**Protein changes after siRNA knockdown of PUM2 in human KGN granulosa tumor cells**

Pumilio-2 (PUM2) is an RNA-binding protein that recognises Pumilio response elements in the 3' untranslated regions of messenger RNAs and typically represses their translation or promotes their decay. KGN cells, a line derived from a human ovarian granulosa cell tumor, were transfected with siRNA against PUM2 or a non-targeting control siRNA, and whole-cell proteomes were compared by label-free mass spectrometry.

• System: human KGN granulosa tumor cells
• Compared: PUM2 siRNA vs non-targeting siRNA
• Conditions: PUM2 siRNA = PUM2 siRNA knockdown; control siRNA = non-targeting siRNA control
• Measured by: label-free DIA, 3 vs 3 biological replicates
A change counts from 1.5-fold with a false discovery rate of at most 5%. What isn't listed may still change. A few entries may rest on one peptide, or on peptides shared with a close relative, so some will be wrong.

Of 4953 proteins tested, 186 were higher and 159 lower in “PUM2 siRNA” than in “control siRNA”.

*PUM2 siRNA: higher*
40-kDa huntingtin-associated protein (F8A1): 4.7-fold, 3/3 agree; Tumor necrosis factor alpha-induced protein 8 (TNFAIP8): 4.4-fold, 3/3 agree; Neural cell adhesion molecule L1 (L1CAM): 3.6-fold, 3/3 agree; Kinesin-like protein KIF20A (KIF20A): 3.6-fold, 3/3 agree; Histone-lysine N-methyltransferase SETD7 (SETD7): 3.3-fold, 3/3 agree; DNA topoisomerase 2-alpha (TOP2A): 3.3-fold, 3/3 agree; Ubiquitin-conjugating enzyme E2 C (UBE2C): 3.1-fold, 3/3 agree; Inositol hexakisphosphate and diphosphoinositol-pentakisphosphate kinase 2 (PPIP5K2): 3-fold, 3/3 agree; Carnosine N-methyltransferase (CARNMT1): 3-fold, 3/3 agree; Sperm-associated antigen 5 (SPAG5): 2.8-fold, 3/3 agree; Trafficking protein particle complex subunit 9 (TRAPPC9): 2.8-fold, 3/3 agree; Motile sperm domain-containing protein 1 (MOSPD1): 2.7-fold, 3/3 agree; Thymidylate synthase (TYMS): 2.7-fold, 3/3 agree; E3 ubiquitin-protein ligase UHRF1 (UHRF1): 2.7-fold, 3/3 agree; G2/mitotic-specific cyclin-B1 (CCNB1): 2.7-fold, 3/3 agree; Focal adhesion kinase 1 (PTK2): 2.5-fold, 3/3 agree; Polypeptide N-acetylgalactosaminyltransferase 1 (GALNT1): 2.5-fold, 3/3 agree; Autophagy-related protein 2 homolog A (ATG2A): 2.4-fold, 3/3 agree; Uncharacterized protein FAM241A (FAM241A): 2.4-fold, 3/3 agree; Ubiquitin-conjugating enzyme E2 S (UBE2S): 2.4-fold, 3/3 agree; Cyclin-dependent kinase 1 (CDK1): 2.4-fold, 3/3 agree; A-kinase anchor protein 8 (AKAP8): 2.4-fold, 3/3 agree; PH and SEC7 domain-containing protein 3 (PSD3): 2.4-fold, 3/3 agree; Ubiquitin-conjugating enzyme E2 T (UBE2T): 2.3-fold, 3/3 agree; CCN family member 1 (CCN1): 2.3-fold, 3/3 agree; Very large A-kinase anchor protein (CRYBG3): 2.3-fold, 3/3 agree; Kinetochore protein Spc25 (SPC25): 2.2-fold, 3/3 agree; Protein regulator of cytokinesis 1 (PRC1): 2.2-fold, 3/3 agree; Nibrin (NBN): 2.2-fold, 3/3 agree; E3 ubiquitin-protein ligase RING2 (RNF2): 2.1-fold, 3/3 agree.
Kinesin-like protein KIF23 (KIF23): 2.1-fold, 3/3 agree; Centrosomal protein of 97 kDa (CEP97): 2.1-fold, 3/3 agree; Semaphorin-7A (SEMA7A): 2.1-fold, 3/3 agree; DNA replication licensing factor MCM6 (MCM6): 2.1-fold, 3/3 agree; DNA (cytosine-5)-methyltransferase 1 (DNMT1): 2.1-fold, 3/3 agree; Protein PALS1 (PALS1): 2-fold, 3/3 agree; Replication factor C subunit 5 (RFC5): 2-fold, 3/3 agree; Targeting protein for Xklp2 (TPX2): 2-fold, 3/3 agree; Transforming acidic coiled-coil-containing protein 3 (TACC3): 2-fold, 3/3 agree; CCN family member 2 (CCN2): 2-fold, 3/3 agree; Neural cell adhesion molecule 1 (NCAM1): 2-fold, 3/3 agree; TBC1 domain family member 5 (TBC1D5): 2-fold, 3/3 agree; OTU domain-containing protein 4 (OTUD4): 2-fold, 3/3 agree; Something about silencing protein 10 (UTP3): 2-fold, 3/3 agree; DNA polymerase delta catalytic subunit (POLD1): 2-fold, 3/3 agree; Proliferation marker protein Ki-67 (MKI67): 2-fold, 3/3 agree; Protein-lysine 6-oxidase (LOX): 2-fold, 3/3 agree; Polypeptide N-acetylgalactosaminyltransferase 16 (GALNT16): 2-fold, 3/3 agree; Intraflagellar transport protein 20 homolog (IFT20): 1.9-fold, 3/3 agree; Urokinase-type plasminogen activator (PLAU): 1.9-fold, 3/3 agree; Paraneoplastic antigen Ma2 (PNMA2): 1.9-fold, 3/3 agree; Growth hormone-inducible transmembrane protein (GHITM): 1.9-fold, 3/3 agree; Importin subunit alpha-1 (KPNA2): 1.9-fold, 3/3 agree; DNA replication licensing factor MCM3 (MCM3): 1.9-fold, 3/3 agree; Leucine--tRNA ligase, mitochondrial (LARS2): 1.9-fold, 3/3 agree; 5'-AMP-activated protein kinase subunit gamma-2 (PRKAG2): 1.9-fold, 3/3 agree; DNA replication licensing factor MCM4 (MCM4): 1.9-fold, 3/3 agree; Ornithine aminotransferase, mitochondrial (OAT): 1.9-fold, 3/3 agree; DNA replication licensing factor MCM7 (MCM7): 1.9-fold, 3/3 agree; Leucine-rich repeat-containing protein 41 (LRRC41): 1.9-fold, 3/3 agree.
Twisted gastrulation protein homolog 1 (TWSG1): 1.9-fold, 3/3 agree; DNA polymerase epsilon subunit 3 (POLE3): 1.9-fold, 3/3 agree; GTP-binding protein RAD (RRAD): 1.9-fold, 3/3 agree; Condensin-2 complex subunit G2 (NCAPG2): 1.9-fold, 3/3 agree; WD repeat and HMG-box DNA-binding protein 1 (WDHD1): 1.9-fold, 3/3 agree; Core-binding factor subunit beta (CBFB): 1.9-fold, 3/3 agree; Ataxin-10 (ATXN10): 1.8-fold, 3/3 agree; Calmodulin-regulated spectrin-associated protein 2 (CAMSAP2): 1.8-fold, 3/3 agree; Eukaryotic translation initiation factor 4E-binding protein 2 (EIF4EBP2): 1.8-fold, 3/3 agree; Solute carrier family 2, facilitated glucose transporter member 1 (SLC2A1): 1.8-fold, 3/3 agree; Golgi pH regulator A (GPR89A): 1.8-fold, 3/3 agree; RING finger and CHY zinc finger domain-containing protein 1 (RCHY1): 1.8-fold, 3/3 agree; Inositol 1,4,5-trisphosphate-gated calcium channel ITPR3 (ITPR3): 1.8-fold, 3/3 agree; DNA replication licensing factor MCM5 (MCM5): 1.8-fold, 3/3 agree; Oxygen-dependent coproporphyrinogen-III oxidase, mitochondrial (CPOX): 1.8-fold, 3/3 agree; DNA ligase 1 (LIG1): 1.8-fold, 3/3 agree; Telomere-associated protein RIF1 (RIF1): 1.8-fold, 3/3 agree; Serine/threonine-protein kinase VRK1 (VRK1): 1.8-fold, 3/3 agree; Lymphokine-activated killer T-cell-originated protein kinase (PBK): 1.8-fold, 3/3 agree; Protein diaphanous homolog 3 (DIAPH3): 1.8-fold, 3/3 agree; Cyclic AMP-responsive element-binding protein 3-like protein 1 (CREB3L1): 1.8-fold, 3/3 agree; Origin recognition complex subunit 4 (ORC4): 1.8-fold, 3/3 agree; Monocarboxylate transporter 2 (SLC16A7): 1.8-fold, 3/3 agree; Protein O-mannosyl-transferase TMTC3 (TMTC3): 1.8-fold, 3/3 agree; UDP-N-acetylhexosamine pyrophosphorylase (UAP1): 1.8-fold, 3/3 agree; Kinesin-like protein KIFC1 (KIFC1): 1.8-fold, 3/3 agree; Histone acetyltransferase type B catalytic subunit (HAT1): 1.8-fold, 3/3 agree; Glutamine--fructose-6-phosphate aminotransferase [isomerizing] 2 (GFPT2): 1.8-fold, 3/3 agree; DNA replication licensing factor MCM2 (MCM2): 1.7-fold, 3/3 agree; Protein AHNAK2 (AHNAK2): 1.7-fold, 3/3 agree.
E3 ubiquitin-protein ligase Praja-2 (PJA2): 1.7-fold, 3/3 agree; MYND-type zinc finger-containing chromatin reader ZMYND8 (ZMYND8): 1.7-fold, 3/3 agree; Soluble calcium-activated nucleotidase 1 (CANT1): 1.7-fold, 3/3 agree; Ribonucleoside-diphosphate reductase large subunit (RRM1): 1.7-fold, 3/3 agree; 6-phosphofructo-2-kinase/fructose-2,6-bisphosphatase 3 (PFKFB3): 1.7-fold, 3/3 agree; Pyruvate dehydrogenase protein X component, mitochondrial (PDHX): 1.7-fold, 3/3 agree; Zinc finger CCCH-type antiviral protein 1-like (ZC3HAV1L): 1.7-fold, 3/3 agree; DnaJ homolog subfamily B member 1 (DNAJB1): 1.7-fold, 3/3 agree; Proliferating cell nuclear antigen (PCNA): 1.7-fold, 3/3 agree; Condensin complex subunit 1 (NCAPD2): 1.7-fold, 3/3 agree; Nuclear receptor coactivator 7 (NCOA7): 1.7-fold, 3/3 agree; Ribosomal biogenesis factor (RBIS): 1.7-fold, 3/3 agree; Zinc finger protein 263 (ZNF263): 1.7-fold, 3/3 agree; EF-hand domain-containing protein D2 (EFHD2): 1.7-fold, 3/3 agree; Netrin receptor UNC5B (UNC5B): 1.7-fold, 2/2 agree; Ras GTPase-activating-like protein IQGAP3 (IQGAP3): 1.7-fold, 3/3 agree; Guanine nucleotide-binding protein subunit beta-4 (GNB4): 1.7-fold, 3/3 agree; Condensin complex subunit 3 (NCAPG): 1.7-fold, 3/3 agree; Nuclear pore complex protein Nup50 (NUP50): 1.7-fold, 3/3 agree; N-alpha-acetyltransferase 15, NatA auxiliary subunit (NAA15): 1.7-fold, 3/3 agree; Tripartite motif-containing protein 5 (TRIM5): 1.7-fold, 3/3 agree; CD2-associated protein (CD2AP): 1.7-fold, 3/3 agree; Ras-related protein Rab-17 (RAB17): 1.7-fold, 3/3 agree; Ras-specific guanine nucleotide-releasing factor RalGPS2 (RALGPS2): 1.7-fold, 3/3 agree; Centromere protein H (CENPH): 1.7-fold, 3/3 agree; Nucleolar GTP-binding protein 2 (GNL2): 1.6-fold, 3/3 agree; Ubiquitin carboxyl-terminal hydrolase 22 (USP22): 1.6-fold, 3/3 agree; HAUS augmin-like complex subunit 3 (HAUS3): 1.6-fold, 3/3 agree; Programmed cell death protein 2 (PDCD2): 1.6-fold, 3/3 agree; Protein SCAF11 (SCAF11): 1.6-fold, 3/3 agree.
Desmoglein-2 (DSG2): 1.6-fold, 3/3 agree; Poly(A)-specific ribonuclease PARN (PARN): 1.6-fold, 3/3 agree; Geranylgeranyl pyrophosphate synthase (GGPS1): 1.6-fold, 3/3 agree; Exportin-T (XPOT): 1.6-fold, 3/3 agree; Ubiquitin-conjugating enzyme E2 variant 1 (UBE2V1): 1.6-fold, 3/3 agree; ADP-ribosylation factor-like protein 1 (ARL1): 1.6-fold, 3/3 agree; A-kinase anchor protein 11 (AKAP11): 1.6-fold, 3/3 agree; Periplakin (PPL): 1.6-fold, 3/3 agree; Integrin alpha-4 (ITGA4): 1.6-fold, 3/3 agree; mRNA decay activator protein ZFP36L1 (ZFP36L1): 1.6-fold, 3/3 agree; Actin-binding LIM protein 3 (ABLIM3): 1.6-fold, 3/3 agree; Golgi-associated PDZ and coiled-coil motif-containing protein (GOPC): 1.6-fold, 3/3 agree; Lysocardiolipin acyltransferase 1 (LCLAT1): 1.6-fold, 3/3 agree; Lanosterol 14-alpha demethylase (CYP51A1): 1.6-fold, 3/3 agree; Carbohydrate sulfotransferase 3 (CHST3): 1.6-fold, 3/3 agree; FERM domain-containing protein 5 (FRMD5): 1.6-fold, 3/3 agree; Biotin--protein ligase (HLCS): 1.6-fold, 2/2 agree; DNA topoisomerase 1 (TOP1): 1.6-fold, 3/3 agree; Dihydrofolate reductase (DHFR): 1.6-fold, 3/3 agree; Ribosomal protein uL3-like (RPL3L): 1.6-fold, 3/3 agree; Calcium homeostasis modulator protein 5 (CALHM5): 1.6-fold, 3/3 agree; Splicing regulator SDE2 (SDE2): 1.6-fold, 3/3 agree; Thymidine kinase, cytosolic (TK1): 1.6-fold, 3/3 agree; Kinetochore protein Spc24 (SPC24): 1.6-fold, 3/3 agree; Bax inhibitor 1 (TMBIM6): 1.6-fold, 3/3 agree; Structural maintenance of chromosomes protein 4 (SMC4): 1.6-fold, 3/3 agree; DNA mismatch repair protein Msh6 (MSH6): 1.6-fold, 3/3 agree; Isochorismatase domain-containing protein 1 (ISOC1): 1.6-fold, 3/3 agree; Centromere protein F (CENPF): 1.6-fold, 3/3 agree; RNA-binding protein 28 (RBM28): 1.6-fold, 3/3 agree.
Flap endonuclease 1 (FEN1): 1.6-fold, 3/3 agree; Lipoma-preferred partner (LPP): 1.6-fold, 3/3 agree; Protein XRP2 (RP2): 1.6-fold, 3/3 agree; Gamma-soluble NSF attachment protein (NAPG): 1.6-fold, 3/3 agree; Transferrin receptor protein 1 (TFRC): 1.5-fold, 3/3 agree; Ankyrin repeat and LEM domain-containing protein 2 (ANKLE2): 1.5-fold, 3/3 agree; Chloride intracellular channel protein 3 (CLIC3): 1.5-fold, 3/3 agree; Anillin (ANLN): 1.5-fold, 3/3 agree; Periodic tryptophan protein 2 homolog (PWP2): 1.5-fold, 3/3 agree; Sodium-coupled neutral amino acid symporter 2 (SLC38A2): 1.5-fold, 3/3 agree; Interleukin-18 (IL18): 1.5-fold, 3/3 agree; Double-stranded RNA-binding protein Staufen homolog 2 (STAU2): 1.5-fold, 3/3 agree; RNA-binding protein RO60 (RO60): 1.5-fold, 3/3 agree; Ras-related protein Rab-18 (RAB18): 1.5-fold, 3/3 agree; DNA replication complex GINS protein PSF1 (GINS1): 1.5-fold, 3/3 agree; Ubiquitin-associated protein 2 (UBAP2): 1.5-fold, 3/3 agree; Neurofilament light polypeptide (NEFL): 1.5-fold, 3/3 agree; 1-phosphatidylinositol 4,5-bisphosphate phosphodiesterase beta-4 (PLCB4): 1.5-fold, 3/3 agree; Segment polarity protein dishevelled homolog DVL-1 (DVL1): 1.5-fold, 3/3 agree; Protein O-GlcNAcase (OGA): 1.5-fold, 3/3 agree; Synaptotagmin-11 (SYT11): 1.5-fold, 3/3 agree; Lysophosphatidylcholine acyltransferase 2 (LPCAT2): 1.5-fold, 3/3 agree; Polyhomeotic-like protein 2 (PHC2): 1.5-fold, 3/3 agree; Caveolin-2 (CAV2): 1.5-fold, 3/3 agree; N-alpha-acetyltransferase 10 (NAA10): 1.5-fold, 3/3 agree; Zinc finger TRAF-type-containing protein 1 (ZFTRAF1): 1.5-fold, 3/3 agree; Eukaryotic translation initiation factor 1 (EIF1): 1.5-fold, 3/3 agree; Guanine nucleotide-binding protein G(i) subunit alpha-3 (GNAI3): 1.5-fold, 3/3 agree; Integrin beta-4 (ITGB4): 1.5-fold, 3/3 agree; Chromodomain Y-like protein (CDYL): 1.5-fold, 3/3 agree.
Polypeptide N-acetylgalactosaminyltransferase 2 (GALNT2): 1.5-fold, 3/3 agree; Tropomodulin-2 (TMOD2): 1.5-fold, 3/3 agree; N-alpha-acetyltransferase 50 (NAA50): 1.5-fold, 3/3 agree; Transcriptional regulator QRICH1 (QRICH1): 1.5-fold, 3/3 agree; Protein unc-119 homolog B (UNC119B): 1.5-fold, 3/3 agree; La-related protein 4 (LARP4): 1.5-fold, 3/3 agree.

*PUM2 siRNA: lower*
Interferon-induced protein with tetratricopeptide repeats 2 (IFIT2): 3.7-fold, 3/3 agree; Collagen alpha-1(III) chain (COL3A1): 3.5-fold, 3/3 agree; Metallothionein-1F (MT1F): 3.4-fold, 3/3 agree; 2'-5'-oligoadenylate synthase-like protein (OASL): 2.9-fold, 3/3 agree; Neurabin-1 (PPP1R9A): 2.8-fold, 3/3 agree; Large ribosomal subunit protein uL10m (MRPL10): 2.6-fold, 3/3 agree; Interferon-induced GTP-binding protein Mx2 (MX2): 2.5-fold, 3/3 agree; Metallothionein-2 (MT2A): 2.5-fold, 3/3 agree; Transforming growth factor beta activator LRRC32 (LRRC32): 2.4-fold, 3/3 agree; Transmembrane reductase CYB561D2 (CYB561D2): 2.4-fold, 3/3 agree; Cellular retinoic acid-binding protein 2 (CRABP2): 2.4-fold, 3/3 agree; Lysophosphatidic acid receptor 1 (LPAR1): 2.4-fold, 3/3 agree; Protein unc-93 homolog B1 (UNC93B1): 2.3-fold, 3/3 agree.
Protein EVI2B (EVI2B): 2.3-fold, 3/3 agree; Ephrin-B1 (EFNB1): 2.3-fold, 3/3 agree; DEP domain-containing mTOR-interacting protein (DEPTOR): 2.3-fold, 3/3 agree; Interferon-induced GTP-binding protein Mx1 (MX1): 2.2-fold, 3/3 agree; BBSome complex member BBS1 (BBS1): 2.2-fold, 3/3 agree; Antiviral innate immune response effector IFIT1 (IFIT1): 2.2-fold, 3/3 agree; Rap guanine nucleotide exchange factor 1 (RAPGEF1): 2.2-fold, 3/3 agree; Three-prime repair exonuclease 1 (TREX1): 2.1-fold, 3/3 agree; Guanine nucleotide-binding protein subunit alpha-13 (GNA13): 2.1-fold, 3/3 agree; Solute carrier family 2, facilitated glucose transporter member 3 (SLC2A3): 2.1-fold, 3/3 agree; Collagen alpha-1(VI) chain (COL6A1): 2.1-fold, 3/3 agree; HLA class I histocompatibility antigen, alpha chain E (HLA-E): 2.1-fold, 3/3 agree; UPF0729 protein C18orf32 (C18orf32): 2-fold, 3/3 agree.
Uncharacterized protein CXorf38 (CXorf38): 2-fold, 3/3 agree; Shiftless antiviral inhibitor of ribosomal frameshifting protein (SHFL): 2-fold, 3/3 agree; ADP-ribosylation factor-like protein 15 (ARL15): 2-fold, 3/3 agree; Conserved oligomeric Golgi complex subunit 5 (COG5): 2-fold, 3/3 agree; Ubiquitin-like protein ISG15 (ISG15): 2-fold, 3/3 agree; ATP-dependent RNA helicase DHX58 (DHX58): 2-fold, 3/3 agree; WD repeat-containing protein 37 (WDR37): 2-fold, 3/3 agree; Nectin-3 (NECTIN3): 2-fold, 3/3 agree; Tetraspanin-7 (TSPAN7): 2-fold, 3/3 agree; Collagen alpha-2(V) chain (COL5A2): 1.9-fold, 3/3 agree; ADP-ribose glycohydrolase MACROD2 (MACROD2): 1.9-fold, 3/3 agree; RNA-binding protein 4B (RBM4B): 1.9-fold, 3/3 agree; Collagen alpha-2(VI) chain (COL6A2): 1.9-fold, 3/3 agree.
Sphingomyelin phosphodiesterase (SMPD1): 1.9-fold, 3/3 agree; Stimulator of interferon genes protein (STING1): 1.9-fold, 3/3 agree; Mechanosensitive cation channel TMEM63B (TMEM63B): 1.9-fold, 3/3 agree; Gigaxonin (GAN): 1.9-fold, 2/2 agree; Nucleoside diphosphate phosphatase ENTPD5 (ENTPD5): 1.9-fold, 2/2 agree; UPF0489 protein C5orf22 (C5orf22): 1.9-fold, 2/2 agree; Mitotic deacetylase-associated SANT domain protein (MIDEAS): 1.9-fold, 2/2 agree; Semaphorin-3A (SEMA3A): 1.8-fold, 3/3 agree; Phospholipid scramblase 1 (PLSCR1): 1.8-fold, 3/3 agree; Beta-2-microglobulin (B2M): 1.8-fold, 3/3 agree; E3 ubiquitin-protein ligase TRIM33 (TRIM33): 1.8-fold, 3/3 agree; Kinase D-interacting substrate of 220 kDa (KIDINS220): 1.8-fold, 3/3 agree; Pre-B-cell leukemia transcription factor-interacting protein 1 (PBXIP1): 1.8-fold, 3/3 agree.
Phospholipid scramblase 4 (PLSCR4): 1.8-fold, 3/3 agree; TSC22 domain family protein 2 (TSC22D2): 1.8-fold, 3/3 agree; Cyclin-dependent kinase inhibitor 1B (CDKN1B): 1.8-fold, 3/3 agree; Ferrochelatase, mitochondrial (FECH): 1.8-fold, 3/3 agree; Interferon-induced protein with tetratricopeptide repeats 3 (IFIT3): 1.8-fold, 3/3 agree; Chromatin target of PRMT1 protein (CHTOP): 1.7-fold, 3/3 agree; Sialidase-1 (NEU1): 1.7-fold, 3/3 agree; Tapasin (TAPBP): 1.7-fold, 3/3 agree; GMP reductase 1 (GMPR): 1.7-fold, 3/3 agree; Cerebellar degeneration-related protein 2 (CDR2): 1.7-fold, 3/3 agree; Dystrophin (DMD): 1.7-fold, 3/3 agree; Delta-sarcoglycan (SGCD): 1.7-fold, 3/3 agree; Nucleoredoxin (NXN): 1.7-fold, 3/3 agree.
NADH dehydrogenase [ubiquinone] 1 beta subcomplex subunit 8, mitochondrial (NDUFB8): 1.7-fold, 3/3 agree; DnaJ homolog subfamily B member 2 (DNAJB2): 1.7-fold, 3/3 agree; Protein bicaudal D homolog 2 (BICD2): 1.7-fold, 3/3 agree; GDH/6PGL endoplasmic bifunctional protein (H6PD): 1.7-fold, 3/3 agree; Cold-inducible RNA-binding protein (CIRBP): 1.7-fold, 3/3 agree; Kelch-like ECH-associated protein 1 (KEAP1): 1.7-fold, 3/3 agree; Calcium load-activated calcium channel (TMCO1): 1.7-fold, 3/3 agree; Death-associated protein kinase 1 (DAPK1): 1.7-fold, 3/3 agree; GRB2-associated-binding protein 1 (GAB1): 1.7-fold, 3/3 agree; Transmembrane 4 L6 family member 1 (TM4SF1): 1.7-fold, 3/3 agree; 2',3'-cyclic-nucleotide 3'-phosphodiesterase (CNP): 1.7-fold, 3/3 agree; Basal cell adhesion molecule (BCAM): 1.7-fold, 3/3 agree; Grancalcin (GCA): 1.7-fold, 3/3 agree.
Adaptin ear-binding coat-associated protein 1 (NECAP1): 1.7-fold, 3/3 agree; Golgin subfamily A member 7 (GOLGA7): 1.7-fold, 3/3 agree; SPARC (SPARC): 1.7-fold, 3/3 agree; Ras-related protein Rap-2c (RAP2C): 1.7-fold, 2/2 agree; Cation-independent mannose-6-phosphate receptor (IGF2R): 1.7-fold, 3/3 agree; HLA class I histocompatibility antigen, alpha chain F (HLA-F): 1.7-fold, 3/3 agree; Caspase-6 (CASP6): 1.7-fold, 3/3 agree; Receptor-type tyrosine-protein phosphatase gamma (PTPRG): 1.7-fold, 3/3 agree; ARF GTPase-activating protein GIT1 (GIT1): 1.7-fold, 3/3 agree; Fructosamine-3-kinase (FN3K): 1.7-fold, 3/3 agree; UAP56-interacting factor (FYTTD1): 1.7-fold, 3/3 agree; Solute carrier family 38 member 10 (SLC38A10): 1.7-fold, 3/3 agree; Mesoderm-specific transcript homolog protein (MEST): 1.7-fold, 3/3 agree.
F-actin-capping protein subunit alpha-1 (CAPZA1): 1.6-fold, 3/3 agree; BCL2/adenovirus E1B 19 kDa protein-interacting protein 3-like (BNIP3L): 1.6-fold, 3/3 agree; DENN domain-containing protein 4C (DENND4C): 1.6-fold, 3/3 agree; Caldesmon (CALD1): 1.6-fold, 3/3 agree; Ras-related protein Rab-27B (RAB27B): 1.6-fold, 3/3 agree; Proteinase-activated receptor 1 (F2R): 1.6-fold, 3/3 agree; cAMP-dependent protein kinase type I-alpha regulatory subunit (PRKAR1A): 1.6-fold, 3/3 agree; ATP synthase mitochondrial F1 complex assembly factor 2 (ATPAF2): 1.6-fold, 3/3 agree; E3 ubiquitin-protein ligase CBL-B (CBLB): 1.6-fold, 3/3 agree; Deoxyribonuclease-2-alpha (DNASE2): 1.6-fold, 3/3 agree; Serine/threonine-protein kinase Nek1 (NEK1): 1.6-fold, 3/3 agree; Heparanase (HPSE): 1.6-fold, 3/3 agree; Calcium-independent phospholipase A2-gamma (PNPLA8): 1.6-fold, 3/3 agree.
Guanine nucleotide-binding protein G(I)/G(S)/G(O) subunit gamma-5B (GNG5B): 1.6-fold, 3/3 agree; Platelet-derived growth factor receptor beta (PDGFRB): 1.6-fold, 3/3 agree; Caspase-7 (CASP7): 1.6-fold, 3/3 agree; Ras-related protein Rab-31 (RAB31): 1.6-fold, 3/3 agree; Rho GTPase-activating protein 12 (ARHGAP12): 1.6-fold, 3/3 agree; Tumor protein p53-inducible protein 11 (TP53I11): 1.6-fold, 3/3 agree; 2-oxoisovalerate dehydrogenase subunit beta, mitochondrial (BCKDHB): 1.6-fold, 3/3 agree; Rho-related GTP-binding protein RhoQ (RHOQ): 1.6-fold, 3/3 agree; Peptidyl-prolyl cis-trans isomerase NIMA-interacting 4 (PIN4): 1.6-fold, 3/3 agree; Cytochrome c oxidase subunit 6C (COX6C): 1.6-fold, 3/3 agree; Peptidyl-prolyl cis-trans isomerase F, mitochondrial (PPIF): 1.6-fold, 3/3 agree; FERM domain-containing protein 8 (FRMD8): 1.6-fold, 3/3 agree; ER membrane protein complex subunit 6 (EMC6): 1.6-fold, 3/3 agree.
Zinc transporter ZIP9 (SLC39A9): 1.6-fold, 3/3 agree; Erlin-2 (ERLIN2): 1.6-fold, 3/3 agree; RanBP-type and C3HC4-type zinc finger-containing protein 1 (RBCK1): 1.6-fold, 3/3 agree; Paired mesoderm homeobox protein 1 (PRRX1): 1.6-fold, 3/3 agree; GDP-fucose protein O-fucosyltransferase 4 (FUT11): 1.6-fold, 3/3 agree; Copper homeostasis protein cutC homolog (CUTC): 1.5-fold, 3/3 agree; Transcription factor Gibbin (AHDC1): 1.5-fold, 3/3 agree; N-acetylglucosamine-6-sulfatase (GNS): 1.5-fold, 3/3 agree; Annexin A11 (ANXA11): 1.5-fold, 3/3 agree; BTB/POZ domain-containing protein KCTD12 (KCTD12): 1.5-fold, 3/3 agree; TSC22 domain family protein 4 (TSC22D4): 1.5-fold, 3/3 agree; Galactose mutarotase (GALM): 1.5-fold, 3/3 agree; RNA-binding motif, single-stranded-interacting protein 1 (RBMS1): 1.5-fold, 3/3 agree.
Haloacid dehalogenase-like hydrolase domain-containing protein 3 (HDHD3): 1.5-fold, 3/3 agree; Beta-sarcoglycan (SGCB): 1.5-fold, 3/3 agree; RUN and FYVE domain-containing protein 1 (RUFY1): 1.5-fold, 3/3 agree; Cytochrome c oxidase assembly factor 7 (COA7): 1.5-fold, 3/3 agree; Ankyrin repeat and MYND domain-containing protein 2 (ANKMY2): 1.5-fold, 3/3 agree; UPF0669 protein C6orf120 (C6orf120): 1.5-fold, 3/3 agree; Discoidin, CUB and LCCL domain-containing protein 2 (DCBLD2): 1.5-fold, 3/3 agree; Phosphatidylserine lipase ABHD16A (ABHD16A): 1.5-fold, 3/3 agree; Sterile alpha motif domain-containing protein 9-like (SAMD9L): 1.5-fold, 3/3 agree; Thiamine-triphosphatase (THTPA): 1.5-fold, 3/3 agree; NEDD4 family-interacting protein 1 (NDFIP1): 1.5-fold, 3/3 agree; Alpha-N-acetylglucosaminidase (NAGLU): 1.5-fold, 3/3 agree; Interferon-induced helicase C domain-containing protein 1 (IFIH1): 1.5-fold, 3/3 agree.
VWFA and cache domain-containing protein 1 (CACHD1): 1.5-fold, 3/3 agree; Nucleotide exchange factor SIL1 (SIL1): 1.5-fold, 3/3 agree; Di-N-acetylchitobiase (CTBS): 1.5-fold, 3/3 agree; Galectin-3-binding protein (LGALS3BP): 1.5-fold, 3/3 agree; Acid ceramidase (ASAH1): 1.5-fold, 3/3 agree; RNA-binding protein 47 (RBM47): 1.5-fold, 3/3 agree; FHF complex subunit HOOK-interacting protein 2B (FHIP2B): 1.5-fold, 3/3 agree; BTB/POZ domain-containing protein 2 (BTBD2): 1.5-fold, 2/2 agree; Centromere protein V (CENPV): 1.5-fold, 3/3 agree; Cyclin-dependent kinase 17 (CDK17): 1.5-fold, 3/3 agree; D-glutamate cyclase, mitochondrial (DGLUCY): 1.5-fold, 3/3 agree; Dipeptidyl peptidase 2 (DPP7): 1.5-fold, 3/3 agree; SID1 transmembrane family member 2 (SIDT2): 1.5-fold, 3/3 agree.
Beta-mannosidase (MANBA): 1.5-fold, 3/3 agree; Endothelin-converting enzyme 1 (ECE1): 1.5-fold, 3/3 agree.

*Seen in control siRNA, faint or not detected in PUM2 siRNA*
Pumilio homolog 2 (PUM2): 3/3 replicates.

PUM2 itself was not detected after knockdown. Many of the proteins that rose are mitotic and DNA replication proteins, including CDK1, cyclin B1, TOP2A, UBE2C, KIF20A, TYMS and MCM2, consistent with faster proliferation. Several interferon-stimulated proteins (IFIT1, IFIT2, MX1, MX2, OASL) are lower after knockdown, which could partly reflect differing innate immune responses to the two siRNA reagents and not PUM2 loss alone.